Escherichia coli rhlE, ATP-dependent RNA helicase RhlE

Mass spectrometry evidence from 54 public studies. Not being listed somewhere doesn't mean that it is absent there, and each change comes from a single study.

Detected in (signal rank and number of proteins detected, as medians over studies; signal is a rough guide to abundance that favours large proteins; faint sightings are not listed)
* cultured cells (Escherichia coli with Escherichia virus T7) — #480 of 2700 (1 study)
* cultured cells (Escherichia coli with Escherichia phage hildybeyeler) — #740 of 2400 (1 study)
* cultured cells (Escherichia coli with Piromyces finnis) — #820 of 1600 (1 study)
* cultured cells — #920 of 2000 (40 studies, middle half 620 to 1000)
* biofilm — #980 of 2100 (2 studies, 770 to 1200)

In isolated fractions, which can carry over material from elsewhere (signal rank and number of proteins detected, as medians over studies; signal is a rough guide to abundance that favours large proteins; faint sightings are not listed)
* cultured cells, OOPS interphase — #85 of 1100 (1 study)
* cultured cells, 50S ribosomal subunits — #94 of 560 (1 study)
* cultured cells, membrane vesicles, gradient fraction 2 — #140 of 760 (1 study)
* cultured cells, ribosomes — #190 of 660 (1 study)
* cultured cells, membrane vesicles, gradient fraction 10 — #290 of 1100 (1 study)
* cultured cells, membrane vesicles — #360 of 1500 (1 study)
* cultured cells, membrane vesicles, gradient fraction 8 — #470 of 2000 (1 study)
* cultured cells, membrane vesicles, gradient fraction 11 — #480 of 1900 (1 study)
* culture medium (Escherichia phage lambda with Escherichia coli) — #450 of 1500 (1 study)

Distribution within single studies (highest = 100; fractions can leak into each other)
* fractions of cultured cells: membrane vesicles, gradient fraction 2 100, membrane vesicles 53, membrane vesicles, gradient fraction 8 49, membrane vesicles, gradient fraction 10 49, down to membrane vesicles, gradient fraction 5 28

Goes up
* Escherichia coli W3110 Δrha cells carrying a rhamnose-inducible expression vector, grown in LB; periplasmic hGH production (Hbp signal peptide) vs empty vector: quantified only in Hbp-hGH (n=3)
* Escherichia coli clinical strain B36 cells; human serum vs RPMI medium, 2 h: 1.6-fold (n=6)
* Escherichia coli K-12 cells growing in LB; 45 min outgrowth vs stationary phase (0 min): 93-fold (n=2)
* Escherichia coli K-12 cells growing in LB; 90 min outgrowth vs stationary phase (0 min): 100-fold (n=2)
* Escherichia coli K-12 cells growing in LB; 15 min outgrowth vs stationary phase (0 min): 42-fold (n=2)
* Escherichia coli ATCC 25922 grown to early stationary phase in Mueller-Hinton broth; nitroxoline-resistant mutant M7 vs wild type: 1.6-fold (n=4)
* Escherichia coli ATCC 25922 grown to early stationary phase in Mueller-Hinton broth; nitroxoline-resistant mutant M10 vs wild type: 2.4-fold (n=4)
* Escherichia coli ATCC 25922 cells grown in LB to early stationary phase; corramycin (0.125x MIC) vs DMSO: 2-fold (n=4)
* Escherichia coli BW25113 cells grown in M9 minimal medium; glucose plus casamino acids vs glucose only, wild type: 1.5-fold (n=3)
* cultured Escherichia coli K-12 MG1655 cells grown in LB broth; lyophilized vs flash-frozen cell pellets before bead-beating: 52-fold (n=5)
* human SNU-C5 colorectal cancer cells; EPEC-1 TirAA infection (2 h) vs uninfected: 10-fold (n=2)

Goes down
* Escherichia coli K-12 cultures grown in LB; carbon starvation (4 h in M9 salts without carbon) vs exponential growth in LB: 1.7-fold (n=2)
* Escherichia coli K-12 DH5α cells grown in M9LB medium; exponential phase vs lag phase: 1.5-fold (n=3)
* Escherichia coli K-12 DH5α cells grown in M9LB medium; early stationary phase vs exponential phase: 1.4-fold (n=3)
* OOPS interphase (protein-RNA adducts) from UV-cross-linked Escherichia coli K-12 DH5α cells grown in M9LB medium; exponential phase vs lag phase: 1.5-fold (n=3)

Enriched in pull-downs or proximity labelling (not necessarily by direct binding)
* anti-FLAG pull-downs from formaldehyde-crosslinked Escherichia coli MG1655 cultures; RpoC-3xFLAG pull-down vs no-FLAG control pull-down: 3.2-fold (n=3)
* pull-downs from Escherichia coli MG1655 lysate with His-tag immobilized DXPS; DXPS pull-down vs blank control: 6.8-fold (n=3, technical repeats)